Nucleotide-diphospho-sugar transferase (PA0429) in Pseudomonas aeruginosa

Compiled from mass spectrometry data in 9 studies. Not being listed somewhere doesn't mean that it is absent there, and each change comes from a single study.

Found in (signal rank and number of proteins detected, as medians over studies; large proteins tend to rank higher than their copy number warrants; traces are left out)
cultured cells (Pseudomonas aeruginosa with Pseudomonas phage WCHPA-P1): rank 720 of 3400 (1 study)
cultured cells (Pseudomonas aeruginosa with Pseudomonas phage phiKZ): rank 1000 of 3000 (2 studies, 740 to 1300)
cultured cells: rank 1300 of 3300 (7 studies, 800 to 2200)
intracellular in epithelial cells (Pseudomonas aeruginosa with Homo sapiens): rank 2200 of 4200 (1 study)